Title: Escherichia coli speD S-adenosylmethionine decarboxylase proenzyme [P0A7F6]

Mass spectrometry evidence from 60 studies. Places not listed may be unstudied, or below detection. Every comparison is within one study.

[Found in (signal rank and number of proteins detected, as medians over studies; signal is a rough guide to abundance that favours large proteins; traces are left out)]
* cultured cells (Escherichia coli with Escherichia virus T7)  #700 of 2700 (1 study)
* biofilm  #700 of 2100 (2 studies, 540 to 860)
* cultured cells (Escherichia coli with Escherichia phage hildybeyeler)  #800 of 2400 (1 study)
* cultured cells  #780 of 1900 (49 studies, middle half 620 to 980)
* cultured cells (Escherichia coli with Piromyces finnis)  #830 of 1600 (1 study)
* adhered cells  #660 of 950 (1 study)
* SNU-C5 cells (Homo sapiens with Escherichia coli)  #5700 of 9100 (1 study)

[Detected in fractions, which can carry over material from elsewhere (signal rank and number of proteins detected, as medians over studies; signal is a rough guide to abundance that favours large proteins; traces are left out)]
* cultured cells, soluble fraction  #330 of 2100 (1 study)
* cultured cells, soluble high molecular weight fraction  #320 of 1800 (1 study)
* culture medium (Escherichia phage lambda with Escherichia coli)  #290 of 1500 (1 study)
* cultured cells, insoluble fraction  #500 of 2100 (1 study)

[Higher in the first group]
* Escherichia coli K-12 cells | editing-deficient IleRS vs wild-type IleRS, both with clpB deletion and norvaline added | 1.9-fold (n=4)
* Escherichia coli K-12 cells | norvaline added vs no addition, editing-deficient IleRS with clpB deletion | 2.2-fold (n=4)
* Escherichia coli K-12 cells | norvaline added vs no addition, editing-deficient IleRS | 1.5-fold (n=4)
* Escherichia coli W3110 Δrha cells carrying a rhamnose-inducible expression vector, grown in LB | periplasmic hGH production (OmpA signal peptide) vs empty vector | quantified only in OmpA-hGH (n=3)
* uropathogenic Escherichia coli CFT073 cells grown in MOPS glucose minimal medium | aerobic vs anaerobic growth, wild type | 2.1-fold (n=3)
* Escherichia coli K-12 MG1655 cells grown in Gutnick minimal medium and nitrogen-starved for 24 h | hfq deletion vs wild type | 3.2-fold (n=3)
* Escherichia coli ATCC 25922 grown to early stationary phase in Mueller-Hinton broth | nitroxoline-resistant mutant M7 vs wild type | 1.6-fold (n=4)
* Escherichia coli ATCC 25922 cells grown in LB to early stationary phase | corramycin (0.125x MIC) vs DMSO | 1.7-fold (n=4)
* Escherichia coli BW25113 cells grown in Mueller Hinton broth, exponential phase | tolC ybjP double deletion vs wild type, exponential phase | 1.5-fold (n=3)
* human SNU-C5 colorectal cancer cells | EPEC-0 infection (2 h) vs uninfected | 4.6-fold (n=2)
* human SNU-C5 colorectal cancer cells | EPEC-1 infection (2 h) vs uninfected | 22-fold (n=2)
* human SNU-C5 colorectal cancer cells | EPEC-2 infection (2 h) vs uninfected | 17-fold (n=2)
* human SNU-C5 colorectal cancer cells | EPEC-1 TirAA infection (2 h) vs uninfected | 26-fold (n=2)

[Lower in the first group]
* Escherichia coli K-12 cells growing in LB | 90 min outgrowth vs stationary phase (0 min) | quantified only in 0 min (n=2)
* Escherichia coli MG1655 cultures grown to mid-log phase | rpoB H526Y mutant vs wild type | 2-fold (n=3)
* Escherichia coli K-12 MG1655 cells grown in Gutnick minimal medium and nitrogen-starved for 24 h | sdsR deletion vs wild type | 1.4-fold (n=3)

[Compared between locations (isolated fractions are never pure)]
* Escherichia coli cultured cells | outer membrane vesicles vs parent whole bacteria | 3.2-fold higher (n=3)